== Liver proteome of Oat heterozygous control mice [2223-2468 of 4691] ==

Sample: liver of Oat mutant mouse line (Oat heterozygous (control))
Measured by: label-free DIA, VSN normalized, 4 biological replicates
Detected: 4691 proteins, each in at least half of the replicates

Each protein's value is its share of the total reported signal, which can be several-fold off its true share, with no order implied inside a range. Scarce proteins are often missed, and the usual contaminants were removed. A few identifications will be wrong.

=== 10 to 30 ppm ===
Aacs – Acetoacetyl-CoA synthetase
Abcb10 – ATP-binding cassette sub-family B member 10, mitochondrial
Abcb6 – ATP-binding cassette sub-family B member 6
Abcf3 – ATP-binding cassette sub-family F member 3
Acss1 – Acetyl-coenzyme A synthetase 2-like, mitochondrial
Actl6a – Actin-like protein 6A
Adrm1 – Proteasomal ubiquitin receptor ADRM1
Adss1 – Adenylosuccinate synthetase isozyme 1
Agmo – Alkylglycerol monooxygenase
Akr1c20 – Akr1c20 protein
Aldoc – Fructose-bisphosphate aldolase C
Alg2 – Alpha-1,3/1,6-mannosyltransferase ALG2
Ampd2 – AMP deaminase 2
Anp32e – Acidic leucine-rich nuclear phosphoprotein 32 family member E
Ap3d1 – AP-3 complex subunit delta-1
Ap3m1 – AP-3 complex subunit mu-1
Ap5z1 – AP-5 complex subunit zeta-1
Araf – Serine/threonine-protein kinase A-Raf
Arl3 – ADP-ribosylation factor-like protein 3
Armc1 – Armadillo repeat-containing protein 1
Arpc1a – Actin-related protein 2/3 complex subunit 1A
Arrb1 – Beta-arrestin-1
Arrb2 – Beta-arrestin-2
Arvcf – Splicing regulator ARVCF
Asns – Asparagine synthetase [glutamine-hydrolyzing]
Aspscr1 – Tether containing UBX domain for GLUT4
Atl2 – Atlastin-2
B2m – Beta-2-microglobulin
Bax – Apoptosis regulator BAX
Ca1 – Carbonic anhydrase 1
Cacybp – Calcyclin-binding protein
Capn1 – Calpain-1 catalytic subunit
Cavin1 – Caveolae-associated protein 1
Cavin2 – Caveolae-associated protein 2
Cct6b – T-complex protein 1 subunit zeta-2
Cd1d1 – Antigen-presenting glycoprotein CD1d1
Cd2ap – CD2-associated protein
Cd82 – CD82 antigen
Cdkn2aip – CDKN2A-interacting protein
Chil3 – Chitinase-like protein 3
Cnbp – CCHC-type zinc finger nucleic acid binding protein
Col1a2 – Collagen alpha-2(I) chain
Cops7a – COP9 signalosome complex subunit 7a
Cops8 – COP9 signalosome complex subunit 8
Coq5 – 2-methoxy-6-polyprenyl-1,4-benzoquinol methylase, mitochondrial
Cpsf3 – Cleavage and polyadenylation specificity factor subunit 3
Creg1 – Protein CREG1
Cstf2 – Cleavage stimulation factor subunit 2
Ctsl – Procathepsin L
Cyp20a1 – Cytochrome P450 20A1
Cyp2d11 – Cytochrome P450 2D11
Dapk3 – Death-associated protein kinase 3
Dguok – Deoxyguanosine kinase, mitochondrial
Dlg1 – Disks large homolog 1
Dnajc19 – Mitochondrial import inner membrane translocase subunit TIM14
Dnm3 – Dynamin-3
Dock1 – Dedicator of cytokinesis protein 1
Dtx3l – E3 ubiquitin-protein ligase DTX3L
Eif1ax – Eukaryotic translation initiation factor 1A, X-chromosomal
Eif4g2 – Eukaryotic translation initiation factor 4 gamma 2
Epx – Eosinophil peroxidase
Erc1 – ELKS/Rab6-interacting/CAST family member 1
Evl – Ena/VASP-like protein
Ezr – Ezrin
Fam162a – Protein FAM162A
Fbxo3 – F-box only protein 3
Fcho2 – F-BAR domain only protein 2
Fdx1 – Adrenodoxin, mitochondrial
Fhl1 – Four and a half LIM domains protein 1
Flad1 – FAD synthase
Fuom – Fucose mutarotase
Fyco1 – FYVE and coiled-coil domain-containing protein 1
G6pc1 – Glucose-6-phosphatase catalytic subunit 1
Gba1 – Lysosomal acid glucosylceramidase
Gfm2 – Ribosome-releasing factor 2, mitochondrial
Ggact – Gamma-glutamylaminecyclotransferase
Gjb1 – Gap junction beta-1 protein
Glyr1 – Cytokine-like nuclear factor N-PAC
Gmfg – Glia maturation factor gamma
Gnb2 – Guanine nucleotide-binding protein G(I)/G(S)/G(T) subunit beta-2
Golga3 – Golgin subfamily A member 3
Golgb1 – Golgi autoantigen, golgin subfamily b, macrogolgin 1
Gpr182 – G-protein coupled receptor 182
Gpx3 – Glutathione peroxidase 3
Grb2 – Growth factor receptor-bound protein 2
Gsdmd – Gasdermin-D
Gsn – Gelsolin
Gtpbp1 – GTP-binding protein 1
H2-Q7 – H-2 class I histocompatibility antigen, Q7 alpha chain
Hacd2 – Very-long-chain (3R)-3-hydroxyacyl-CoA dehydratase 2
Hbs1l – HBS1-like protein
Hdac6 – Protein deacetylase HDAC6
Heatr1 – HEAT repeat-containing 1
Hectd1 – E3 ubiquitin-protein ligase HECTD1
Hgs – Hepatocyte growth factor-regulated tyrosine kinase substrate
Hspa14 – Heat shock 70 kDa protein 14
Htra2 – Serine protease HTRA2, mitochondrial
Igf2bp2 – Insulin-like growth factor 2 mRNA-binding protein 2
Igfbp2 – Insulin-like growth factor-binding protein 2
Ints3 – Integrator complex subunit 3
Ipo9 – Importin-9
Iscu – Iron-sulfur cluster assembly enzyme ISCU
Isyna1 – Inositol-3-phosphate synthase 1
Itgal – Integrin alpha-L
Itpa – Inosine triphosphate pyrophosphatase
Itpr2 – Inositol 1,4,5-trisphosphate-gated calcium channel ITPR2
Jagn1 – Protein jagunal homolog 1
Kdelr1 – ER lumen protein-retaining receptor 1
Kdelr2 – ER lumen protein-retaining receptor 2
Kif11 – Kinesin-like protein KIF11
Kif21a – Kinesin-like protein KIF21A
Lamp1 – Lysosome-associated membrane glycoprotein 1
Lsm3 – U6 snRNA-associated Sm-like protein LSm3
Lsm8 – U6 snRNA-associated Sm-like protein LSm8
Ltn1 – E3 ubiquitin-protein ligase listerin
Lyve1 – Lymphatic vessel endothelial hyaluronic acid receptor 1
Macrod1 – ADP-ribose glycohydrolase MACROD1
Mapk14 – Mitogen-activated protein kinase 14
Marcksl1 – MARCKS-related protein
Mboat7 – Membrane-bound acylglycerophosphatidylinositol O-acyltransferase MBOAT7
Mdp1 – Magnesium-dependent phosphatase 1
Me1 – NADP-dependent malic enzyme
Metap2 – Methionine aminopeptidase 2
Mettl13 – eEF1A lysine and N-terminal methyltransferase
Mki67 – Proliferation marker protein Ki-67
Mocs2 – Molybdopterin synthase catalytic subunit
Mrpl13 – Large ribosomal subunit protein uL13m
Mrpl15 – Large ribosomal subunit protein uL15m
Mrpl24 – Large ribosomal subunit protein uL24m
Mrpl46 – Large ribosomal subunit protein mL46
Mrpl49 – Large ribosomal subunit protein mL49
Mrps9 – Small ribosomal subunit protein uS9m
Mrrf – Ribosome-recycling factor, mitochondrial
Msmo1 – Methylsterol monooxygenase 1
Mtch1 – Mitochondrial carrier homolog 1
Mtus1 – Microtubule-associated tumor suppressor 1 homolog
Naa25 – N-alpha-acetyltransferase 25, NatB auxiliary subunit
Naglu – Alpha-N-acetylglucosaminidase
Nags – N-acetylglutamate synthase, mitochondrial
Nckap1 – Nck-associated protein 1
Ndufab1 – Acyl carrier protein, mitochondrial
Ndufs6 – NADH dehydrogenase [ubiquinone] iron-sulfur protein 6, mitochondrial
Nemf – Ribosome quality control complex subunit NEMF
Nt5c3a – Cytosolic 5'-nucleotidase 3A
Nudcd1 – NudC domain-containing protein 1
Ociad2 – OCIA domain-containing protein 2
Opa3 – Optic atrophy 3 protein homolog
Osbpl1a – Oxysterol-binding protein-related protein 1
Pcbd2 – Pterin-4-alpha-carbinolamine dehydratase 2
Pck2 – Phosphoenolpyruvate carboxykinase [GTP], mitochondrial
Pdcd4 – Programmed cell death protein 4
Pde12 – 2',5'-phosphodiesterase 12
Pde4c – 3',5'-cyclic-AMP phosphodiesterase 4C
Pex3 – Peroxisomal biogenesis factor 3
Pfdn6 – Prefoldin subunit 6
Pfkm – ATP-dependent 6-phosphofructokinase, muscle type
Pgghg – Protein-glucosylgalactosylhydroxylysine glucosidase
Pigs – GPI-anchor transamidase component PIGS
Pik3ap1 – Phosphoinositide 3-kinase adapter protein 1
Pik3r4 – Phosphoinositide 3-kinase regulatory subunit 4
Pip4k2c – Phosphatidylinositol 5-phosphate 4-kinase type-2 gamma
Pir – Pirin
Pld3 – 5'-3' exonuclease PLD3
Plrg1 – Pleiotropic regulator 1
Pnpt1 – Polyribonucleotide nucleotidyltransferase 1, mitochondrial
Polr2b – DNA-directed RNA polymerase II subunit RPB2
Ppm1b – Protein phosphatase 1B
Ppm1f – Protein phosphatase 1F
Ppt1 – Palmitoyl-protein thioesterase 1
Ppt2 – Lysosomal thioesterase PPT2
Prpf40a – Pre-mRNA-processing factor 40 homolog A
Psap – Prosaposin
Psph – Phosphoserine phosphatase
Ptgs1 – Prostaglandin G/H synthase 1
Pum1 – Pumilio homolog 1
Rab8b – Ras-related protein Rab-8B
Rabggta – Geranylgeranyl transferase type-2 subunit alpha
Rad23a – UV excision repair protein RAD23 homolog A
Ranbp10 – Ran-binding protein 10
Rbbp4 – Histone-binding protein RBBP4
Rbpms – RNA-binding protein with multiple splicing
Rdh16 – Retinol dehydrogenase 16
Rmdn2 – Regulator of microtubule dynamics protein 2
Rpa2 – Replication protein A 32 kDa subunit
Rpap1 – RNA polymerase II-associated protein 1
Rragc – Ras-related GTP-binding protein C
Rrm1 – Ribonucleoside-diphosphate reductase large subunit
Rusf1 – RUS family member 1
Sae1 – SUMO-activating enzyme subunit 1
Sart3 – Spliceosome associated factor 3, U4/U6 recycling protein
Sbds – Ribosome maturation protein SBDS
Scrn3 – Secernin-3
Sec16a – Protein transport protein Sec16A
Sec16b – Protein transport protein Sec16B
Septin10 – Septin-10
Serpinb9 – Leukocyte elastase inhibitor
Sh3bgrl3 – SH3 domain-binding glutamic acid-rich-like protein 3
Sh3gl1 – Endophilin-A2
Shc1 – SHC-transforming protein 1
Siae – Sialate O-acetylesterase
Sigmar1 – Sigma non-opioid intracellular receptor 1
Sirt2 – NAD-dependent protein deacetylase sirtuin-2
Slc12a7 – Solute carrier family 12 member 7
Slc29a1 – Equilibrative nucleoside transporter 1
Slc39a14 – Metal cation symporter ZIP14
Smarce1 – SWI/SNF-related matrix-associated actin-dependent regulator of chromatin subfamily E member 1
Smpdl3a – Cyclic GMP-AMP phosphodiesterase SMPDL3A
Snx12 – Sorting nexin-12
Sod3 – Extracellular superoxide dismutase [Cu-Zn]
Srrm1 – Serine/arginine repetitive matrix protein 1
Srrt – Serrate RNA effector molecule homolog
Srsf10 – Serine/arginine-rich splicing factor 10
Srsf6 – Serine/arginine-rich splicing factor 6
Ssrp1 – FACT complex subunit SSRP1
Synj2 – Synaptojanin-2
Sypl1 – Synaptophysin-like protein 1
Tango2 – Transport and Golgi organization 2 homolog
Tax1bp3 – Tax1-binding protein 3
Thbs1 – Thrombospondin-1
Tmbim6 – Bax inhibitor 1
Tmed4 – Transmembrane emp24 domain-containing protein 4
Tmem167a – Protein kish-A
Tmem38b – Trimeric intracellular cation channel type B
Trip11 – Thyroid hormone receptor interactor 11
Trip12 – E3 ubiquitin-protein ligase TRIP12
Trmt112 – Multifunctional methyltransferase subunit TRM112-like protein
Tsg101 – Tumor susceptibility gene 101 protein
Tspo – Translocator protein
Tuba8 – Tubulin alpha-8 chain
Tymp – Thymidine phosphorylase
U2surp – U2 snRNP-associated SURP motif-containing protein
Uba6 – Ubiquitin-like modifier-activating enzyme 6
Ube2h – Ubiquitin-conjugating enzyme E2 H
Ube2v2 – Ubiquitin-conjugating enzyme E2 variant 2
Ubfd1 – Ubiquitin domain-containing protein UBFD1
Ugt1a9 – UDP-glucuronosyltransferase 1A9
Usp39 – Ubiquitin carboxyl-terminal hydrolase 39
Vamp3 – Vesicle-associated membrane protein 3
Vamp8 – Vesicle-associated membrane protein 8
Vps13a – Intermembrane lipid transfer protein VPS13A
Washc5 – WASH complex subunit 5
Wbp11 – WW domain-binding protein 11
Wdr7 – WD repeat-containing protein 7
Xrcc6 – X-ray repair cross-complementing protein 6
Yme1l1 – ATP-dependent zinc metalloprotease YME1L1
Znf207 – BUB3-interacting and GLEBS motif-containing protein ZNF207